# EGD1 (Nascent polypeptide-associated complex subunit beta-1) in Saccharomyces cerevisiae [Q02642]

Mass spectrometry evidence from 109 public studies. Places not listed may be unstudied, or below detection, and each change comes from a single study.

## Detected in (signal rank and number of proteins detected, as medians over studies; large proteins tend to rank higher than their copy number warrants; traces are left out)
  colonies; no. 190 of 2500 (1 study)
  cultured cells; no. 300 of 2800 (95 studies, middle half 180 to 430)
  meiotic cells; no. 570 of 2600 (1 study)

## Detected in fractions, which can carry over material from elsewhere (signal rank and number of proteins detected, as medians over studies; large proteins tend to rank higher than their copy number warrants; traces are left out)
  cultured cells, crude membranes; no. 85 of 3500 (1 study)
  cultured cells, 78,000 g pellet; no. 84 of 2800 (1 study)
  cultured cells, 24,000 g pellet; no. 94 of 3400 (1 study)
  cultured cells, 12,000 g pellet; no. 120 of 3600 (1 study)
  cultured cells, cytosol; no. 130 of 2600 (1 study)
  cultured cells, 1,000 g pellet; no. 160 of 3900 (1 study)
  cultured cells, 6,000 g pellet; no. 180 of 4000 (1 study)
  cultured cells, soluble fraction; no. 170 of 2700 (3 studies, 170 to 220)
  cultured cells, 3,000 g pellet; no. 220 of 3900 (1 study)
  cultured cells, insoluble fraction; no. 230 of 3000 (2 studies, 210 to 250)
  cultured cells, chromatin; no. 310 of 4000 (1 study)
  cultured cells, size-exclusion fraction 6 (high molecular weight); no. 140 of 580 (1 study)
  cultured cells, size-exclusion fraction 5 (high molecular weight); no. 150 of 610 (1 study)
  cultured cells, monosome fraction F1; no. 200 of 1000 (1 study)
  cultured cells, polysome fraction F4; no. 190 of 810 (1 study)
  cultured cells, nucleus; no. 420 of 3300 (1 study)
  cultured cells, polysome fraction F2 (disomes); no. 260 of 920 (1 study)
  cultured cells, mitochondria; no. 500 of 3000 (3 studies, 480 to 860)
  cultured cells, vacuoles; no. 510 of 2100 (1 study)
  cultured cells, ribosomes; no. 540 of 1900 (1 study)

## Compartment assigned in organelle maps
  cytosol; yeast cells
  ribosome; yeast cells

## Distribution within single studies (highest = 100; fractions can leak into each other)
  fractions of cultured cells: crude membranes 100, whole 50, ER membranes, Rtn1 immunoisolation 25, carbonate-washed membranes 6
  fractions of cultured cells: 78,000 g pellet 100, 24,000 g pellet 41, cytosol 31, 12,000 g pellet 22, down to 6,000 g pellet 14

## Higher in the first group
  nitrogen limitation (C/N 50) vs carbon limitation — Saccharomyces cerevisiae chemostat cultures at dilution rate 0.2 per hour — 2.2× (n=2)
  37 °C for 60 min vs 25 °C, wild type — Saccharomyces cerevisiae cells — 2.4× (n=3)
  Hsf1 depletion with Msn2/Msn4 deletion vs wild type, at 42 °C for 60 min — Saccharomyces cerevisiae cells — 1.9× (n=3)
  0.45 mM H2O2 (15 min) vs untreated, monosome fraction — sucrose gradient fractions of formaldehyde-crosslinked cytoplasmic extracts from Saccharomyces cerevisiae BY4741 cells — 3.5× (n=4)
  10 mM 3-AT (15 min) vs untreated, monosome fraction — sucrose gradient fractions of formaldehyde-crosslinked cytoplasmic extracts from Saccharomyces cerevisiae BY4741 cells — 6.2× (n=4)
  desiccated and rehydrated soluble fraction vs total lysate — clarified lysate of Saccharomyces cerevisiae BY4742 cells from log-phase culture — 1.5× (n=3)

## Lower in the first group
  tunicamycin (4 h) vs untreated — wild-type Saccharomyces cerevisiae cells grown in SCD medium — 1.5× (n=4)
  37 °C for 30 min then recovery at 25 °C vs 25 °C — soluble fraction of Saccharomyces cerevisiae cultures — 2.3× (n=3)
  42 °C for 30 min then recovery at 25 °C vs 25 °C — soluble fraction of Saccharomyces cerevisiae cultures — 2× (n=3)
  Hsf1 depletion with Msn2/Msn4 deletion vs wild type, at 37 °C for 60 min — Saccharomyces cerevisiae cells — 2.1× (n=3)
  GC7 vs no GC7, both in wild type under 6 h nitrogen starvation — Saccharomyces cerevisiae BY4741 yeast cells — 1.8× (n=4)
  ubc4 deletion vs wild type — exponentially growing Saccharomyces cerevisiae W303 cells in YEPD medium at 25 °C — 1.3× (n=3)

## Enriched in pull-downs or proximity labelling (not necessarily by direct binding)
  HA-PUB1 mutant N pull-down vs background control pull-down — anti-HA pull-downs from Saccharomyces cerevisiae cell lysates — 2.2× (n=5)

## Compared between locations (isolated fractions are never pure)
  Elo3-isolated ER membranes vs whole cell lysate — Saccharomyces cerevisiae cells expressing Elo3 bait grown in SCD complete medium — 40× lower (n=3)
  Rtn1-isolated ER membranes vs whole cell lysate — Saccharomyces cerevisiae cells expressing Rtn1 bait grown in SCD complete medium — 28× lower (n=3)

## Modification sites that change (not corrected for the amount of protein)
  T151 phosphorylation (Q02642): rapamycin for 1 h vs untreated, in npr1 deletion cells — Saccharomyces cerevisiae cells grown in synthetic dextrose complete medium — 1.8× higher (n=3)
  T151 phosphorylation (Q02642): starvation vs exponential growth — Saccharomyces cerevisiae BY4741 cells — 4.6× higher (n=2)